## Serine/threonine-protein kinase TOR1 (TOR1), Saccharomyces cerevisiae [P35169]

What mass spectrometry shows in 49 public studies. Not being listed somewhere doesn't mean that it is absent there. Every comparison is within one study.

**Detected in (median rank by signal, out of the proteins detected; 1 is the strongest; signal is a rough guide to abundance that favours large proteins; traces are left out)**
cultured cells  #1900 of 3700 (38 studies, middle half 1200 to 2400)

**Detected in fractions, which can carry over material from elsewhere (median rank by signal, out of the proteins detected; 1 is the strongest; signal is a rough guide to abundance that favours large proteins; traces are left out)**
cultured cells, vacuoles  #28 of 1600 (4 studies, 15 to 270)
cultured cells, vacuolar membrane  #80 of 2600 (1 study)
cultured cells, 6,000 g pellet  #500 of 4000 (1 study)
cultured cells, nucleus  #570 of 3400 (1 study)
cultured cells, chromatin  #650 of 4300 (2 studies, 280 to 1000)
cultured cells, carbonate-washed membranes  #640 of 2900 (1 study)
cultured cells, 12,000 g pellet  #820 of 3600 (1 study)
cultured cells, 3,000 g pellet  #960 of 3900 (1 study)
cultured cells, 1,000 g pellet  #1200 of 3900 (1 study)

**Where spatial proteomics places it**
vacuole  yeast cells

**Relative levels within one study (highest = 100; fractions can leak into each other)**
fractions of cultured cells: carbonate-washed membranes 100, ER membranes, Rtn1 immunoisolation 70, crude membranes 54, whole 30
fractions of cultured cells: 6,000 g pellet 100, 3,000 g pellet 50, 12,000 g pellet 40, 1,000 g pellet 37, down to 78,000 g pellet 10

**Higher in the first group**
Saccharomyces cerevisiae chemostat cultures at dilution rate 0.2 per hour | nitrogen limitation (C/N 30) vs carbon limitation | 1.7-fold (n=2)
Saccharomyces cerevisiae chemostat cultures at dilution rate 0.2 per hour | nitrogen limitation (C/N 50) vs carbon limitation | 1.7-fold (n=2)
Saccharomyces cerevisiae chemostat cultures at dilution rate 0.2 per hour | nitrogen limitation (C/N 115) vs carbon limitation | 1.7-fold (n=2)
whole-cell homogenate of Saccharomyces cerevisiae (strain SSY122) cells grown in SCD medium | 8 mM DTT (2 h) vs untreated | 1.5-fold (n=3)

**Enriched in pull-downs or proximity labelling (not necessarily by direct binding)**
GFP-trap pull-downs from Saccharomyces cerevisiae W303 cells | Mcm4-GFP pull-down vs untagged control, both untreated | quantified only in Mcm4-GFP, untreated (n=4)
GFP-trap pull-downs from Saccharomyces cerevisiae W303 cells | Mcm4-GFP pull-down vs untagged control, both with MMS | quantified only in Mcm4-GFP, MMS (n=3)
GFP-Trap pull-downs from baker's yeast cells | Pwp2-GFP pull-down vs GFP alone, both with empty vector | quantified only in Pwp2 ev (n=4)
GFP-Trap pull-downs from baker's yeast cells | Pwp2-GFP pull-down vs GFP alone, both with b2-DHFR clogger induced | 6.3-fold (n=4)

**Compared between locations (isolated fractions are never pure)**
Saccharomyces cerevisiae cells expressing Elo3 bait grown in SCD complete medium | Elo3-isolated ER membranes vs whole cell lysate | 3.4-fold higher (n=3)
Saccharomyces cerevisiae cells expressing Rtn1 bait grown in SCD complete medium | Rtn1-isolated ER membranes vs whole cell lysate | 3.7-fold higher (n=3)

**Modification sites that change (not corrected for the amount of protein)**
T2398 phosphorylation (P35169): Saccharomyces cerevisiae cells grown in synthetic dextrose complete medium | rapamycin for 1 h vs untreated, in npr1 deletion cells | 4.7-fold higher (n=3)